Title: Putative L-ascorbate peroxidase 6 (APX6), Arabidopsis thaliana

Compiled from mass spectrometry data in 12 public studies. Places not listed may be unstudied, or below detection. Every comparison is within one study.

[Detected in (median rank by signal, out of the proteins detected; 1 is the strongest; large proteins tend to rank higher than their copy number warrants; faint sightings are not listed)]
- leaf — rank 1900 of 3400 (2 studies, 1700 to 2000)
- whole plant — rank 2800 of 7300 (2 studies, 2600 to 3000)
- seedling — rank 2700 of 6100 (5 studies, 2100 to 3000)
- seed — rank 4200 of 7800 (1 study)

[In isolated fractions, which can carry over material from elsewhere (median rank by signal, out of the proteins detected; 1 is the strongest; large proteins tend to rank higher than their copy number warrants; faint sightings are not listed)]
- shoot, thylakoids — rank 460 of 2600 (1 study)

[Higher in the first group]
- whole seedlings of Arabidopsis thaliana Col-0 grown 3 days in the dark | 24 h white light vs 0 h (etiolated) | 2.4× (n=3)
- whole seedlings of Arabidopsis thaliana Col-0 grown 3 days in the dark | 48 h white light vs 0 h (etiolated) | 2.6× (n=3)
- whole seedlings of Arabidopsis thaliana Col-0 grown 3 days in the dark | 72 h white light vs 0 h (etiolated) | 2.6× (n=3)
- whole seedlings of Arabidopsis thaliana Col-0 grown 3 days in the dark | 96 h white light vs 0 h (etiolated) | 2.5× (n=3)
- Arabidopsis thaliana Col-0 plants | nitrogen starvation vs control with nitrogen | 29× (n=4)

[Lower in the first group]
- whole Arabidopsis thaliana plants | var1-1 mutant vs wild type, under cold stress at 12 °C | quantified only in WT cold (n=3)
- Arabidopsis thaliana plants | carbon starvation vs control with carbon, in atg5 knockout | 3.2× (n=4)
- Arabidopsis thaliana plants | carbon starvation vs control with carbon, in atg8 nine-gene mutant | 2.5× (n=4)